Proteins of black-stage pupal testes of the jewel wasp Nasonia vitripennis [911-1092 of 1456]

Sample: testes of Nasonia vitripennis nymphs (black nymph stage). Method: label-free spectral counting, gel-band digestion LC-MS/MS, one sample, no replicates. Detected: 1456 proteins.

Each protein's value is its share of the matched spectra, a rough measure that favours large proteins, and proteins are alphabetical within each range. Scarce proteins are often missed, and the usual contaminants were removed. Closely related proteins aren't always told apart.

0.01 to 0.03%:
* Superoxide dismutase (100113681)
* Lissencephaly-1 homolog (100113798)
* UDP-glucose 4-epimerase (100113855)
* RING-type E3 ubiquitin transferase (100114179)
* Elongation factor Ts, mitochondrial (100114209)
* Septin (100114230)
* Eukaryotic translation initiation factor 4H (100114300)
* Translation machinery-associated protein 7 homolog (100114417)
* GOLD domain-containing protein (100114539)
* 60S ribosomal protein L27 (100114558)
* Ubiquilin-like protein (100114641)
* NADP-dependent oxidoreductase domain-containing protein (100114845)
* Actin-related protein 2 (100114960)
* Charged multivesicular body protein 1b (100115037)
* Protein kinase domain-containing protein (100115217)
* Chitin-binding type-2 domain-containing protein (100115255)
* Ribokinase (100115590)
* Importin subunit alpha (100115840)
* Prefoldin subunit 5 (100116199)
* Ubiquitin-like modifier-activating enzyme 5 (100116228)
* Dimethylargininase (100116388)
* Tetratricopeptide repeat protein 12 (100116415)
* WD repeat-containing protein 65 (100116509)
* Histone-binding protein RBBP4-like N-terminal domain-containing protein (100116553)
* 1-Cys peroxiredoxin (100116838)
* MICOS complex subunit MIC19 (100116843)
* Acyl-CoA synthetase short-chain family member 3, mitochondrial (100116884)
* Phenoloxidase-activating factor 2 (100117080)
* NEDD8-activating enzyme E1 catalytic subunit (100117161)
* nicotinamidase (100117284)
* Methionine aminopeptidase 2 (100117535)
* Translation initiation factor eIF2B subunit gamma (100117574)
* Dynein light chain roadblock (100117753)
* Eukaryotic translation initiation factor 3 subunit K (100117980)
* Apolipoprotein D (100118091)
* Serine-threonine kinase receptor-associated protein (100118098)
* Programmed cell death protein 6 (100118174)
* GPR158/179 extracellular domain-containing protein (100118177)
* Uncharacterized protein (100118244)
* Large ribosomal subunit protein uL13 (100118263)
* Probable prefoldin subunit 6 (100118518)
* Uncharacterized protein (100118825)
* Small ribosomal subunit protein uS12 (100118869)
* Ig-like domain-containing protein (100118902)
* Prefoldin subunit 1 (100119137)
* Phosphoglycolate phosphatase (100119239)
* Ferrochelatase (100119423)
* KOW domain-containing protein (100119535)
* V-type proton ATPase subunit G (100119565)
* L-lactate dehydrogenase (100119707)
* Uncharacterized protein (100119722)
* EF-hand domain-containing protein (100119746)
* AB hydrolase-1 domain-containing protein (100119762)
* FGFR1 oncogene partner (FOP) N-terminal dimerisation domain-containing protein (100119814)
* Galactokinase (100120082)
* ATP synthase F(0) complex subunit e, mitochondrial (100120143)
* E2 ubiquitin-conjugating enzyme (100120247)
* Sodium/potassium-transporting ATPase subunit beta-2 (100120601)
* Uncharacterized protein (100120884)
* Chitin-binding type-2 domain-containing protein (100120933)
* Carboxylesterase type B domain-containing protein (100121165)
* Luciferin 4-monooxygenase (100121299)
* NADH dehydrogenase [ubiquinone] iron-sulfur protein 3, mitochondrial (100121574)
* Peptidyl-prolyl cis-trans isomerase (100121594)
* Serine/threonine/tyrosine-interacting protein (100121993)
* Pyrroline-5-carboxylate reductase (100122100)
* PIH1 domain-containing protein 1 (100122301)
* Nitroreductase domain-containing protein (100122307)
* t-SNARE coiled-coil homology domain-containing protein (100122560)
* Myosin-IA (100122677)
* Partial AB-hydrolase lipase domain-containing protein (100122908)
* Thioredoxin domain-containing protein (100123082)
* Twinfilin (100123226)
* PPM-type phosphatase domain-containing protein (100123349)
* CHK kinase-like domain-containing protein (100123381)
* Uncharacterized protein (100123392)
* F-actin-capping protein subunit alpha (100123517)
* RRM domain-containing protein (100123675)
* glutamine--tRNA ligase (100123765)
* Endoplasmic reticulum junction formation protein lunapark (100123913)
* Adenylate kinase (100123971)
* Uncharacterized protein (100678319)
* Uncharacterized protein (100679117)
* Alanine--glyoxylate aminotransferase (103316660)
* Lipocalin/cytosolic fatty-acid binding domain-containing protein (103316662)
* Uncharacterized protein (107980893)
* EF-hand domain-containing protein (A0A7M6UCA4)
* Vesicle-trafficking protein SEC22b-B (A0A7M6ULK2)
* Arp2/3 complex 34 kDa subunit (A0A7M6UVK4)
* glucose-6-phosphate 1-epimerase (A0A7M7G1L2)
* Moesin/ezrin/radixin homolog 1 (A0A7M7G4M0)
* EF-hand domain-containing family member C2 (A0A7M7G5C4)
* UNC-45/Cro1/She4 central domain-containing protein (A0A7M7G5Z9)
* Aminomethyltransferase (A0A7M7G630)
* Dynein heavy chain 7, axonemal (A0A7M7G6X7)
* Acireductone dioxygenase (A0A7M7G7E4)
* thioredoxin-dependent peroxiredoxin (A0A7M7G7V1)
* Uncharacterized protein (A0A7M7G8E3)
* Ribose-5-phosphate isomerase (A0A7M7G8M5)
* EndoU domain-containing protein (A0A7M7G8R8)
* Ferric-chelate reductase 1 homolog (A0A7M7GBL7)
* Uncharacterized protein (A0A7M7GC66)
* Uncharacterized protein (A0A7M7GCZ7)
* DNA helicase (A0A7M7GE33)
* Nucleoside phosphorylase domain-containing protein (A0A7M7GGS3)
* Uncharacterized protein (A0A7M7H262)
* Glutaredoxin-2, mitochondrial (A0A7M7H741)
* VWFC domain-containing protein (A0A7M7H8B3)
* non-specific serine/threonine protein kinase (A0A7M7H8M9)
* Uncharacterized protein (A0A7M7H8N4)
* Protein-lysine N-trimethyltransferase SMYD5 (A0A7M7H9X8)
* Troponin I (A0A7M7HA39)
* J domain-containing protein (A0A7M7HAH5)
* Uncharacterized protein (A0A7M7HC85)
* Mitochondrial glutamate carrier 2 (A0A7M7HD32)
* Calcium/calmodulin-dependent protein kinase type 1 (A0A7M7HEF1)
* Uncharacterized protein (A0A7M7HH13)
* Small ribosomal subunit protein eS21 (A0A7M7IPR2)
* AMP deaminase (A0A7M7ISZ1)
* Elongator complex protein 2 (A0A7M7IT67)
* glutaminase (A0A7M7ITK3)
* MRH domain-containing protein (A0A7M7IUX3)
* Proteasome activator complex subunit 4 (A0A7M7J081)
* Uncharacterized protein (A0A7M7J636)
* Transferrin (A0A7M7LIW8)
* BAG family molecular chaperone regulator 2 (A0A7M7LJ54)
* TAR DNA-binding protein 43 (A0A7M7LJ58)
* Uncharacterized protein (A0A7M7LJY4)
* SH3 domain-containing protein (A0A7M7LKL8)
* Pyridoxal phosphate homeostasis protein (A0A7M7LMP5)
* DM10 domain-containing protein (A0A7M7LR58)
* HMG box domain-containing protein (A0A7M7LVB0)
* Dynein intermediate chain 3, ciliary (A0A7M7PUV0)
* Nucleoprotein TPR (A0A7M7PZ17)
* Beta-glucuronidase (A0A7M7PZT7)
* Importin N-terminal domain-containing protein (A0A7M7Q0L3)
* Tudor domain-containing protein (A0A7M7Q0T3)
* Calcium-transporting ATPase (A0A7M7Q154)
* Regulator of microtubule dynamics protein 1 (A0A7M7Q2H2)
* MYND-type domain-containing protein (A0A7M7Q448)
* Golgi membrane protein 1 (A0A7M7Q4P0)
* E2 ubiquitin-conjugating enzyme (A0A7M7Q5W1)
* DHHA2 domain-containing protein (A0A7M7Q632)
* tRNA (cytosine(34)-C(5))-methyltransferase (A0A7M7Q6Y7)
* RIIa domain-containing protein (A0A7M7Q791)
* Caprin-1 dimerization domain-containing protein (A0A7M7Q8K7)
* EF-hand domain-containing protein (A0A7M7Q8R4)
* Uncharacterized protein (A0A7M7Q9R3)
* WD repeat-containing protein 34 (A0A7M7Q9W0)
* Uncharacterized protein (A0A7M7QBQ6)
* DRBM domain-containing protein (A0A7M7QCG9)
* Dynein-1, subspecies f (A0A7M7QD48)
* beta-mannosidase (A0A7M7QD52)
* RRM domain-containing protein (A0A7M7QDZ7)
* Signal recognition particle receptor subunit beta (A0A7M7QHK7)
* AAA+ ATPase domain-containing protein (A0A7M7QHL1)
* Ataxin-10 (A0A7M7QHZ1)
* Guanine nucleotide-binding protein G(I)/G(S)/G(T) subunit beta-1 (A0A7M7QLJ8)
* CAAX prenyl protease (A0A7M7QMY4)
* Globin domain-containing protein (A0A7M7QNE8)
* Uncharacterized protein (A0A7M7QP20)
* DUF4485 domain-containing protein (A0A7M7QQV7)
* WD repeat domain phosphoinositide-interacting protein 2 (A0A7M7QRR8)
* DZF domain-containing protein (A0A7M7QRU6)
* Tropomyosin (A0A7M7QUC4)
* THAP4-like heme-binding domain-containing protein (A0A7M7QUU5)
* Tetratricopeptide repeat protein 1 (A0A7M7QUZ1)
* 6-phosphofructo-2-kinase domain-containing protein (A0A7M7QVD8)
* Peptidase S1 domain-containing protein (A0A7M7QX29)
* Serine/threonine protein phosphatase 2A regulatory subunit (A0A7M7QXB1)
* Isocitrate dehydrogenase (A0A7M7QYD1)
* Succinate dehydrogenase [ubiquinone] iron-sulfur subunit, mitochondrial (A0A7M7R0M2)
* Malate dehydrogenase (A0A7M7R2T0)
* Uncharacterized protein (A0A7M7R498)
* Large ribosomal subunit protein eL28 (A0A7M7T695)
* AAA+ ATPase domain-containing protein (A0A7M7T6U1)
* Signal peptidase complex subunit 2 (A0A7M7T9H9)
* Galactose mutarotase (A0A7M7T9T3)
* Queuosine 5'-phosphate N-glycosylase/hydrolase (A0A7M7TAE3)
* Armadillo repeat-containing protein gudu (A0A7M7TB19)
* Tropomyosin 1 (A0A7M7TD26)
* KASH domain-containing protein (A0A7M7TDL6)